# Sulcatol

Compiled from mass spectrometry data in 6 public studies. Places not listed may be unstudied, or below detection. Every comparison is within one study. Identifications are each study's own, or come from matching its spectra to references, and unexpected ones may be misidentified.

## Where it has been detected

- uterine fluid (Bos taurus) [1 study]
- blood serum (Canis lupus familiaris) [1 study]
- root (Cynodon transvaalensis with Belonolaimus longicaudatus) [1 study]
- blood plasma (Homo sapiens) [1 study]
- dental plaque (microbial community with Homo sapiens) [1 study]

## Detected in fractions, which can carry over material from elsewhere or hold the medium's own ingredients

- cultured cells, ethyl acetate extract of culture broth (Escherichia coli) [1 study]